RRAD (GTP-binding protein RAD), Homo sapiens

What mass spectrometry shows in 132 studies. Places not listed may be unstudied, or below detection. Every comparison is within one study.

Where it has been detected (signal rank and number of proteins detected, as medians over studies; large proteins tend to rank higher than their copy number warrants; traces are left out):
* HK-2 cells (Homo sapiens with Severe acute respiratory syndrome coronavirus 2): no. 680 of 4300 (1 study)
* bronchoalveolar lavage fluid: no. 1100 of 4600 (1 study)
* OVCAR-8 cells: no. 1300 of 6000 (1 study)
* U-87 MG cells: no. 1500 of 7400 (3 studies, 1500 to 2000)
* nasal epithelium ALI culture: no. 1400 of 4300 (1 study)
* thoracic aorta: no. 1700 of 6800 (1 study)
* KGN cells: no. 1500 of 4100 (3 studies, 1200 to 3200)
* QH cells: no. 1400 of 3500 (1 study)
* SKOV3-IP1 cells: no. 1900 of 6300 (1 study)
* cardiac organoids: no. 1800 of 5200 (2 studies, 1500 to 2100)
* organotypic epidermis: no. 2000 of 6700 (1 study)
* femoral artery: no. 1500 of 3600 (1 study)
* nasal epithelium ALI culture (Homo sapiens with Severe acute respiratory syndrome coronavirus 2): no. 1700 of 4300 (1 study)
* RCC4 cells: no. 2100 of 6300 (1 study)
* left atrium: no. 1900 of 5300 (1 study)
* left ventricle myocardium: no. 1400 of 2700 (2 studies, 1400 to 1500)
* heart: no. 1800 of 4300 (2 studies, 1600 to 2000)
* Caki-1 cells: no. 1300 of 2200 (1 study)
* granulosa cells: no. 1800 of 4000 (4 studies, 590 to 3100)
* myocardium: no. 1500 of 2800 (1 study)
* occipital artery: no. 1900 of 4200 (1 study)
* skeletal muscle: no. 1700 of 3000 (7 studies, 1000 to 2300)
* left ventricle: no. 2200 of 5000 (5 studies, 1900 to 2900)
* H1792 cells: no. 1600 of 2900 (1 study)
* interventricular septum: no. 2300 of 5400 (1 study)
* heart left ventricle: no. 2300 of 5500 (3 studies, 1900 to 3200)
* right atrium: no. 2300 of 5200 (2 studies, 2100 to 2500)
* right ventricle myocardium: no. 1600 of 2600 (1 study)
* temporal artery: no. 2100 of 4200 (1 study)
* carotid atherosclerotic plaque: no. 2200 of 4400 (1 study)
* trophectoderm stem cells: no. 1900 of 3000 (1 study)
* kidney tubular epithelial cells: no. 3400 of 9200 (1 study)
* iPSC-derived cardiomyocytes: no. 2800 of 6000 (3 studies, 1600 to 3300)
* SK-OV-3 cells: no. 2600 of 4800 (3 studies, 2100 to 3200)
* hCMEC/D3 cells: no. 2100 of 3200 (1 study)
* A-498 cells: no. 3300 of 7400 (1 study)
* stem cell-derived cardiomyocyte aggregates: no. 2500 of 4000 (1 study)
* right atrial appendage: no. 2500 of 3900 (1 study)
* SUM159PT cells: no. 2900 of 5300 (1 study)
* SK-N-SH cells (Homo sapiens with Severe acute respiratory syndrome coronavirus 2): no. 2800 of 4600 (1 study)
* renal proximal tubular epithelial cells: no. 3600 of 7500 (1 study)
* liver spheroids: no. 3200 of 5900 (1 study)
* renal proximal tubular epithelial cells (Homo sapiens with BK polyomavirus): no. 3600 of 7500 (1 study)
* soleus muscle: no. 2900 of 4700 (2 studies, 1800 to 3900)
* cardiac fibroblasts: no. 2700 of 3900 (1 study)
* bronchial epithelial cells: no. 3200 of 5500 (1 study)
* naive pluripotent stem cells: no. 2900 of 4300 (1 study)
* MDA-MB-231 cells: no. 3600 of 6400 (5 studies, 3200 to 5200)
* iPSC-derived astrocytes: no. 3500 of 6100 (2 studies, 2700 to 4300)
* SNU-423 cells: no. 3700 of 6600 (1 study)
* DKFZ-BT66 cells: no. 3400 of 5700 (1 study)
* trophectoderm-like cells: no. 4400 of 8600 (1 study)
* lung: no. 4400 of 8300 (2 studies, 2700 to 6100)
* mesenchymal stem cells: no. 4000 of 6800 (1 study)
* THP-1 macrophages: no. 4100 of 7100 (1 study)
* fibroblasts (Homo sapiens with Murine respirovirus): no. 4200 of 7300 (1 study)
* HFFF2 cells (Homo sapiens with Human betaherpesvirus 5): no. 4100 of 6800 (1 study)
* fibroblasts: no. 4300 of 7300 (1 study)
* HFFF-TERT fibroblasts (Homo sapiens with Vaccinia virus): no. 3900 of 5800 (1 study)
* retinal pigment epithelium: no. 4300 of 7100 (1 study)
* HFFF-TERT fibroblasts: no. 3900 of 5700 (1 study)
* esophagus: no. 4100 of 6000 (1 study)
* skin organoid epidermis: no. 4500 of 7100 (1 study)
* THP-1 macrophages (Homo sapiens with Vaccinia virus): no. 4600 of 7200 (1 study)
* LP-1 cells: no. 5300 of 8100 (1 study)
* D283 Med cells: no. 5900 of 9600 (1 study)
* NCI-H1975 cells: no. 5400 of 7900 (1 study)
* valve interstitial cells: no. 5300 of 7600 (1 study)
* U2OS cells: no. 5900 of 8700 (1 study)
* head and neck squamous cell carcinoma tumor: no. 6100 of 9200 (1 study)

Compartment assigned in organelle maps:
* cytosol (UniProt gives cell membrane): SGBS preadipocytes

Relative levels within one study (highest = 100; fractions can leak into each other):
* kidney cancer cell lines 100, autonomic ganglia cancer cell lines 16, soft tissue cancer cell lines 7, skin cancer cell lines 5
* fractions of MDA-MB-231 cells: small extracellular vesicles 100, large extracellular vesicles 17, motile vesicles 12, blebbisomes 4

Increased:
* migrasomes purified from human 786-O renal carcinoma cells; ITM2B knockdown vs control: 1.9× (n=3)
* human A375 melanoma cells; riboflavin-deficient vs 1 µM riboflavin medium, 96 h: quantified only in deficient 96 h (n=5)
* human A549 lung carcinoma cells (lysate); actinomycin D + nutlin-3a vs untreated: 57× (n=3)
* human A549 cells; influenza A virus infection (18 h) vs mock: 1.9× (n=3)
* primary human alveolar type 2 epithelial cells cultured in decellularized human lung slices (newly synthesized proteins); TGF-β1 (2 ng/ml, days 7-13) vs untreated, both at day 13: 3.8× (n=4)
* primary normal human bronchial epithelial cells (NHBE) grown in culture; DZNep vs vehicle, SARS-CoV infected: 2.6× (n=6)
* primary normal human bronchial epithelial cells (NHBE) grown in culture; DZNep vs vehicle, SARS-CoV-2 infected: 1.8× (n=6)
* human fibroblast cells; Sendai virus (8 h) vs uninfected: 1.3× (n=2)
* human HCC827 lung adenocarcinoma cells; gefitinib-resistant HCC827/GR vs parental HCC827: 3.7× (n=3)
* human HCCLM3 hepatocellular carcinoma cells; TGFB1 (10 ng/mL, 48 h) vs untreated: quantified only in TGFB1 (n=3)
* 3D spheroids of primary human hepatocytes; serum-free substitute vs fetal bovine serum at seeding, 1 week culture: 1.9× (n=4)
* human HepG2 hepatoma cells; acetaminophen plus interleukin-6 vs interleukin-6 alone: quantified only in IL-6 + APAP (n=3)
* human HepG2 hepatoma cells; acetaminophen vs DMSO vehicle: quantified only in APAP (n=3)
* human embryonic stem cell-derived skeletal muscle myotubes (GENEA016 line) differentiated in culture; testosterone, follistatin and myokine cocktail combined vs untreated: 2.6× (n=3)
* human embryonic stem cell-derived skeletal muscle myotubes (GENEA016 line) differentiated in culture; follistatin vs untreated: 1.9× (n=3)
* human HFFF-TERT fibroblasts; MG132 (from 2 h after infection) vs no MG132, in vaccinia virus infection at 12 h: 1.7× (n=3)
* human HFFF-TERT telomerase-immortalised foreskin fibroblasts; MVA infection with cytosine arabinoside (18 h) vs mock-infected: 3.4× (n=2)
* human HT-1080 fibrosarcoma cells; elesclomol with CuCl2 vs vehicle (DMSO): 9.1× (n=3)
* human Huh7 hepatoma cells; 10 mM FAC with copper vs untreated: 1.6× (n=4)
* human Huh7 hepatoma cells; 10 mM FAC with copper vs 10 mM FAC alone: 1.6× (n=4)
* proliferative early-passage human IMR90 lung fibroblasts; Inflachromene (5 days) vs untreated: 5.8× (n=3)
* human IMR90 lung fibroblasts; replicative senescence vs proliferative: 2.4× (n=4)
* human IMR90 lung fibroblasts; replicative senescence vs proliferative, both treated with 8 uM Bortezomib for 4 h: 2.8× (n=4)
* human iPSC-derived cardiomyocytes; day 60 vs day 5 of maturation, wild type: quantified only in WT day 60 flat (n=3)
* human iPSC-derived macrophages (KOLF2 line) differentiated in culture; LPS (24 h) vs unstimulated: 3.8× (n=3)
* human JMSU1 bladder cancer cells; erdafitinib-resistant vs parental: 2× (n=3)
* human KGN granulosa tumor cells; PUM2 siRNA vs non-targeting siRNA: 1.9× (n=3)
* immortalized human KM155C25 skeletal muscle satellite cells; differentiation day 1 (24 h) vs proliferating myoblasts (day -1): 1.9× (n=3)
* immortalized human KM155C25 skeletal muscle satellite cells; differentiation day 2 (48 h) vs proliferating myoblasts (day -1): 1.6× (n=3)
* immortalized human KM155C25 skeletal muscle satellite cells; differentiation day 3 (72 h) vs proliferating myoblasts (day -1): 1.3× (n=3)
* human MDA-MB-231 breast cancer cells; palbociclib (7 days) vs DMSO, in serum-containing medium: 1.3× (n=2)
* monocyte-derived mature dendritic cells generated in culture from human blood; HSV-2 infection (16 h) vs mock infection: quantified only in HSV-2 16 h (n=3)
* primary human myotubes differentiated in culture from skeletal muscle myoblasts in serum-free medium; IGF1 supplementation vs none, day 3 of differentiation: 1.9× (n=4)
* primary human myotubes differentiated in culture from skeletal muscle myoblasts in serum-free medium; IGF1 supplementation vs none, day 5 of differentiation: 3.2× (n=4)
* primary human myotubes differentiated in culture from skeletal muscle myoblasts in serum-free medium; IGF1 supplementation vs none, day 7 of differentiation: 3.5× (n=4)
* primary human myotubes differentiated in culture from skeletal muscle myoblasts in serum-free medium; IGF1 supplementation vs none, day 10 of differentiation: quantified only in +IGF1 day 10 (n=4)
* human induced pluripotent stem cell-derived retinal pigment epithelium monolayers; 12 h after enzymatic dissociation vs undissociated monolayer: 1.4× (n=3)
* human SH-SY5Y neuroblastoma cells; differentiation for 10 days vs undifferentiated, wild type: 5.1× (n=3)
* human SU-DHL-6 diffuse large B cell lymphoma cells; DOT1L inhibitor plus EZH2 inhibitor vs DMSO: 2.1× (n=4)

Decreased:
* adrenal gland tissue from children; adrenocortical tumour vs normal adrenal tissue: 1.7× (n=32)
* human ASC/TERT1 adipose-derived mesenchymal stem cells carrying an empty vector; osteogenic induction for 14 days vs growth medium (day 0), mock control cells: 1.9× (n=3)
* primary human brain astrocytes cultured from healthy cortical tissue; HIV-1 and SARS-CoV-2 co-infection vs mock: 1.7× (n=3)
* primary normal human bronchial epithelial cells (NHBE) grown in culture; SARS-CoV infection vs mock, both vehicle-treated: 2.3× (n=6)
* laser-microdissected epithelial cells from human fallopian tube lesions and high-grade serous carcinoma; STIL vs FOXJ1-negative epithelium: 2.4× (n=8)
* laser-microdissected epithelial cells from human fallopian tube lesions and high-grade serous carcinoma; invasive carcinoma vs FOXJ1-negative epithelium: 3.9× (n=6)
* human induced pluripotent stem cells 201B7 vs human dermal fibroblasts HDF1388 in culture; iPSC 201B7 vs parental dermal fibroblasts: quantified only in Fibroblasts (n=3)
* lung tissue of non-small cell lung cancer patients; lung tumor vs normal tumor-adjacent tissue: 2.4× (n=25)
* early-stage non-small cell lung cancer tumours; squamous cell carcinoma vs adenocarcinoma: 1.5× (n=32)
* early-stage non-small cell lung cancer tumours; large cell carcinoma vs adenocarcinoma: 1.5× (n=22)
* early-stage non-small cell lung cancer tumours; large cell neuroendocrine carcinoma vs adenocarcinoma: 1.4× (n=10)
* human LX2 hepatic stellate cells; A-83-01 vs no inhibitor, both with TGFb: 2× (n=3)
* primary human myotubes differentiated in culture from skeletal muscle myoblasts in serum-free medium; day 10 vs day 1 of differentiation, without IGF1: quantified only in -IGF1 day 1 (n=4)
* bioprinted 3D vascularized placenta barrier tissue models made from primary human trophoblasts and stroma cells; late-stage vs early-stage model: 6× (n=3)
* PMA-differentiated human THP-1 macrophages; MVA infection (12 h) vs mock-infected (12 h): 1.5× (n=2)
* PMA-differentiated human THP-1 macrophages; MVA infection with cytosine arabinoside (12 h) vs mock-infected (12 h): 1.5× (n=2)
* human naive pluripotent stem cells differentiated in 2D culture toward trophectoderm; 2% DMSO vs N2B27 medium without DMSO: 1.8×
* human WERI-RB1 retinoblastoma cells; etoposide-resistant WERI-ETOR vs parental WERI-RB1: 2× (n=5)

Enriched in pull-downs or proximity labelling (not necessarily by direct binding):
* streptavidin bead pull-downs from lysates of differentiated human KM571 muscle cells; tcDNA TSB-T3 pull-down vs beads alone: quantified only in tcDNA TSB-T3 (n=3)

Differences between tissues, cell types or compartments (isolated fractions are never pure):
* laser-microdissected epithelial cells from human fallopian tube lesions and high-grade serous carcinoma; FOXJ1-positive vs FOXJ1-negative epithelium: 2.3× higher (n=25)
* extracellular vesicles from human MDA-MB-231 breast cancer cells; MoVes vs small EVs: 8.1× lower (n=3)

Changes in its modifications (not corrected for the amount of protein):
* S26 phosphorylation (P55042): human cardiac myocytes (HCM) in culture; 10% serum (10 min) vs untreated: 1.9× lower (n=4)
* S26 phosphorylation (P55042): left ventricle myocardium of adult humans; advanced heart failure vs non-failing control: 2.4× lower (n=8)
* S301 phosphorylation (P55042): human 59M ovarian cancer cells; CT45 siRNA vs control siRNA, untreated: 1.9× lower (n=4)
* S301 phosphorylation (P55042): human OVCAR5 ovarian cancer cells; cisplatin for 24 h vs untreated, V5 control cells: 1.8× lower (n=4)
* S301 phosphorylation (P55042): human OVCAR5 ovarian cancer cells; cisplatin for 24 h vs untreated, V5-CT45 cells: 2.1× lower (n=4)
* S39 phosphorylation (P55042): human 59M ovarian cancer cells; CT45 siRNA vs control siRNA, untreated: 1.9× lower (n=4)
* S39 phosphorylation (P55042): human pancreatic islets from an organ donor; GLP-1 (100 nM) vs buffer with 10 mM glucose: 4.2× lower (n=4)
* S39 phosphorylation (P55042): differentiated human SGBS adipocytes at day 12 vs human SGBS preadipocytes; differentiated adipocytes (solvent) vs preadipocytes: 10× lower (n=4)